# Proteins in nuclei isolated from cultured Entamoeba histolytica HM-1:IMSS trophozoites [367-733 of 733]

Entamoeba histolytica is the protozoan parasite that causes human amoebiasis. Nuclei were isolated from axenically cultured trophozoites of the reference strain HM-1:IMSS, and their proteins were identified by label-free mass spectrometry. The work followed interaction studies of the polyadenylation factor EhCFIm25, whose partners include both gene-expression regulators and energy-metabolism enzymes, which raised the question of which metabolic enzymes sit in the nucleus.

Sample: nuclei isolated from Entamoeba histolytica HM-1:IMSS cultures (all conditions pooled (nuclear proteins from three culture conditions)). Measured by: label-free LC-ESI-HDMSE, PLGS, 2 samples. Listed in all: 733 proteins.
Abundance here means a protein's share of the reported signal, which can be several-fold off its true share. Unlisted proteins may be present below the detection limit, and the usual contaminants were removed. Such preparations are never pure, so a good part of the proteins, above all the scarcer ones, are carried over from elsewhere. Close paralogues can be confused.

EHI_053480: 0.043%; EHI_084680: 0.043%; EHI_009510: 0.043%; EHI_200070: 0.042%; EHI_096420: 0.042%; EHI_175020: 0.042%; EHI_074180: 0.041%; EHI_150390: 0.041%; EHI_193080: 0.041%; EHI_187110: 0.041%; EHI_199970: 0.041%; EHI_124300: 0.041%; EHI_040660: 0.041%; EHI_038580: 0.041%; EHI_148320: 0.041%; EHI_134470: 0.04%; EHI_013040: 0.04%; EHI_042170: 0.04%; EHI_153690: 0.04%; EHI_067260: 0.04%; EHI_009240: 0.04%; EHI_110520: 0.04%; EHI_126140: 0.04%; EHI_146340: 0.04%; EHI_124520: 0.039%; EHI_021560: 0.039%; EHI_016010: 0.039%; EHI_140190: 0.038%.
EHI_004590: 0.038%; EHI_104430: 0.038%; EHI_131880: 0.038%; EHI_106670: 0.038%; EHI_177990: 0.038%; EHI_038920: 0.037%; EHI_004750: 0.037%; EHI_004600: 0.037%; EHI_134960: 0.037%; EHI_142940: 0.036%; EHI_026470: 0.036%; EHI_186720: 0.036%; EHI_111760: 0.036%; EHI_070760: 0.036%; EHI_103410: 0.036%; EHI_133970: 0.035%; EHI_067850: 0.035%; EHI_154450: 0.035%; EHI_069560: 0.035%; EHI_191900: 0.035%; EHI_021410: 0.035%; EHI_000130: 0.035%; EHI_198750: 0.034%; EHI_083140: 0.034%; EHI_068510: 0.034%; EHI_049030: 0.034%; EHI_182560: 0.033%; EHI_107250: 0.033%.
EHI_103860: 0.033%; EHI_048560: 0.033%; EHI_041980: 0.032%; EHI_098210: 0.032%; EHI_128090: 0.032%; EHI_079720: 0.031%; EHI_045380: 0.031%; EHI_114150: 0.031%; EHI_048310: 0.031%; EHI_058330: 0.03%; EHI_131000: 0.03%; EHI_167020: 0.03%; EHI_187220: 0.03%; EHI_060870: 0.03%; EHI_046390: 0.029%; EHI_092490: 0.029%; EHI_015120: 0.029%; EHI_199950: 0.029%; EHI_124320: 0.029%; EHI_146370: 0.029%; EHI_062700: 0.029%; EHI_103270: 0.029%; EHI_200560: 0.029%; EHI_039020: 0.029%; EHI_005020: 0.028%; EHI_056920: 0.028%; EHI_055630: 0.027%; EHI_152670: 0.027%.
EHI_169820: 0.027%; EHI_001890: 0.027%; EHI_068250: 0.027%; EHI_159710: 0.027%; EHI_112590: 0.026%; EHI_175080: 0.026%; EHI_034960: 0.026%; EHI_101230: 0.026%; EHI_146180: 0.026%; EHI_146110: 0.026%; EHI_104660: 0.026%; EHI_158240: 0.025%; EHI_103510: 0.025%; EHI_141870: 0.025%; EHI_164810: 0.025%; EHI_008600: 0.025%; EHI_169700: 0.025%; EHI_103620: 0.025%; EHI_044930: 0.025%; EHI_068090: 0.024%; EHI_134650: 0.024%; EHI_029050: 0.024%; EHI_119540: 0.024%; EHI_068470: 0.024%; EHI_158570: 0.024%; EHI_001050: 0.023%; EHI_010070: 0.023%; EHI_025360: 0.023%.
EHI_009680: 0.023%; EHI_078210: 0.023%; EHI_044940: 0.023%; EHI_117670: 0.023%; EHI_198580: 0.023%; EHI_079860: 0.023%; EHI_161970: 0.023%; EHI_095820: 0.023%; EHI_098190: 0.022%; EHI_109260: 0.022%; EHI_026690: 0.022%; EHI_047920: 0.022%; EHI_071210: 0.022%; EHI_031400: 0.022%; EHI_086120: 0.022%; EHI_103690: 0.022%; EHI_106350: 0.022%; EHI_078230: 0.022%; EHI_152330: 0.021%; EHI_110480: 0.021%; EHI_114120: 0.021%; EHI_127020: 0.021%; EHI_109990: 0.021%; EHI_073660: 0.021%; EHI_157770: 0.021%; EHI_000690: 0.021%; EHI_146560: 0.021%; EHI_148820: 0.021%.
EHI_078300: 0.021%; EHI_033680: 0.02%; EHI_083260: 0.02%; EHI_069940: 0.02%; EHI_086040: 0.02%; EHI_149870: 0.02%; EHI_091090: 0.019%; EHI_117920: 0.019%; EHI_046900: 0.019%; EHI_087570: 0.019%; EHI_141790: 0.019%; EHI_199630: 0.019%; EHI_098340: 0.019%; EHI_156200: 0.019%; EHI_182990: 0.019%; EHI_164800: 0.019%; EHI_030810: 0.019%; EHI_169100: 0.018%; EHI_069490: 0.018%; EHI_177520: 0.018%; EHI_161650: 0.018%; EHI_069310: 0.018%; EHI_092450: 0.018%; EHI_012510: 0.018%; EHI_197340: 0.017%; EHI_185240: 0.017%; EHI_163650: 0.017%; EHI_054530: 0.017%.
EHI_047730: 0.017%; EHI_005460: 0.017%; EHI_169280: 0.017%; EHI_001070: 0.017%; EHI_065740: 0.017%; EHI_110350: 0.017%; EHI_023470: 0.017%; EHI_124430: 0.016%; EHI_178850: 0.016%; EHI_198740: 0.016%; EHI_186770: 0.016%; EHI_188730: 0.016%; EHI_192730: 0.016%; EHI_188100: 0.016%; EHI_163540: 0.016%; EHI_120900: 0.016%; EHI_000610: 0.015%; EHI_025470: 0.015%; EHI_050985: 0.015%; EHI_194280: 0.015%; EHI_040420: 0.015%; EHI_148990: 0.015%; EHI_199820: 0.015%; EHI_158250: 0.014%; EHI_176980: 0.014%; EHI_093910: 0.014%; EHI_148250: 0.014%; EHI_073650: 0.014%.
EHI_026480: 0.014%; EHI_103730: 0.014%; EHI_132250: 0.014%; EHI_007350: 0.013%; EHI_090000: 0.013%; EHI_164900: 0.013%; EHI_022500: 0.013%; EHI_031410: 0.013%; EHI_075040: 0.013%; EHI_075210: 0.013%; EHI_157120: 0.013%; EHI_147560: 0.013%; EHI_183570: 0.013%; EHI_037190: 0.013%; EHI_182720: 0.013%; EHI_110690: 0.012%; EHI_112830: 0.012%; EHI_113310: 0.012%; EHI_104950: 0.012%; EHI_007330: 0.012%; EHI_158050: 0.012%; EHI_023260: 0.012%; EHI_073390: 0.012%; EHI_030070: 0.012%; EHI_126250: 0.012%; EHI_190990: 0.012%; EHI_146570: 0.012%; EHI_056380: 0.012%.
EHI_194600: 0.012%; EHI_110320: 0.012%; EHI_125800: 0.012%; EHI_101250: 0.011%; EHI_140260: 0.011%; EHI_186820: 0.011%; EHI_052100: 0.011%; EHI_113200: 0.011%; EHI_199710: 0.011%; EHI_096470: 0.011%; EHI_179340: 0.011%; EHI_107330: 0.011%; EHI_181910: 0.011%; EHI_095810: 0.011%; EHI_186740: 0.011%; EHI_132040: 0.011%; EHI_005560: 0.01%; EHI_038660: 0.01%; EHI_089770: 0.01%; EHI_022730: 0.01%; EHI_134640: 0.01%; EHI_141840: 0.01%; EHI_117470: 0.01%; EHI_092300: 0.01%; EHI_198870: 0.01%; EHI_155260: 0.01%; EHI_052140: 0.0099%; EHI_171750: 0.0097%.
EHI_147880: 0.0096%; EHI_010580: 0.0096%; EHI_136440: 0.0095%; EHI_155720: 0.0095%; EHI_040310: 0.0095%; EHI_165070: 0.0092%; EHI_178560: 0.0089%; EHI_150160: 0.0089%; EHI_188810: 0.0087%; EHI_044740: 0.0087%; EHI_068500: 0.0085%; EHI_024680: 0.0085%; EHI_010700: 0.0085%; EHI_194260: 0.0083%; EHI_192590: 0.0082%; EHI_064640: 0.0081%; EHI_179330: 0.0081%; EHI_078310: 0.0079%; EHI_151260: 0.0079%; EHI_110830: 0.0078%; EHI_036550: 0.0075%; EHI_127080: 0.0074%; EHI_025270: 0.0074%; EHI_070330: 0.0073%; EHI_140600: 0.0072%; EHI_156420: 0.0071%; EHI_183010: 0.007%; EHI_099320: 0.007%.
EHI_135200: 0.0069%; EHI_064680: 0.0068%; EHI_068380: 0.0067%; EHI_166030: 0.0066%; EHI_071600: 0.0066%; EHI_140710: 0.0066%; EHI_047740: 0.0065%; EHI_056100: 0.0065%; EHI_195070: 0.0065%; EHI_035810: 0.0064%; EHI_148040: 0.0063%; EHI_139340: 0.0063%; EHI_155330: 0.0063%; EHI_143110: 0.0062%; EHI_060020: 0.0062%; EHI_168830: 0.0062%; EHI_114810: 0.0061%; EHI_085050: 0.0059%; EHI_086080: 0.0059%; EHI_105670: 0.0058%; EHI_091130: 0.0056%; EHI_200730: 0.0056%; EHI_119300: 0.0054%; EHI_105270: 0.0053%; EHI_151270: 0.0053%; EHI_011960: 0.0053%; EHI_055680: 0.0051%; EHI_060860: 0.0048%.
EHI_116830: 0.0048%; EHI_198970: 0.0048%; EHI_191910: 0.0048%; EHI_061340: 0.0048%; EHI_097930: 0.0046%; EHI_134660: 0.0045%; EHI_128460: 0.0044%; EHI_158740: 0.0042%; EHI_049160: 0.0042%; EHI_158300: 0.0042%; EHI_072240: 0.0042%; EHI_063240: 0.0041%; EHI_053160: 0.0041%; EHI_125720: 0.0041%; EHI_139310: 0.0041%; EHI_008350: 0.0041%; EHI_034610: 0.0041%; EHI_199270: 0.0041%; EHI_102380: 0.0041%; EHI_044820: 0.0041%; EHI_041960: 0.004%; EHI_179390: 0.0039%; EHI_152990: 0.0036%; EHI_143440: 0.0036%; EHI_118840: 0.0036%; EHI_069510: 0.0035%; EHI_193940: 0.0034%; EHI_050290: 0.0034%.
EHI_159870: 0.0032%; EHI_169580: 0.0031%; EHI_045300: 0.0031%; EHI_067520: 0.0031%; EHI_140550: 0.0031%; EHI_093580: 0.0031%; EHI_103440: 0.0031%; EHI_103700: 0.0031%; EHI_124530: 0.0031%; EHI_118440: 0.0031%; EHI_156270: 0.003%; EHI_092930: 0.003%; EHI_086550: 0.003%; EHI_200020: 0.0029%; EHI_050780: 0.0029%; EHI_118060: 0.0028%; EHI_023080: 0.0028%; EHI_118290: 0.0027%; EHI_163360: 0.0024%; EHI_012200: 0.0023%; EHI_165770: 0.0023%; EHI_060340: 0.0022%; EHI_170940: 0.0017%; EHI_013310: 0.0016%; EHI_126310: 0.0016%; EHI_119480: 0.0016%; EHI_075530: 0.0013%; EHI_084730: 0.0013%.
EHI_110270: 0.0012%; EHI_070730: 0.0012%; EHI_151350: 0.00049%.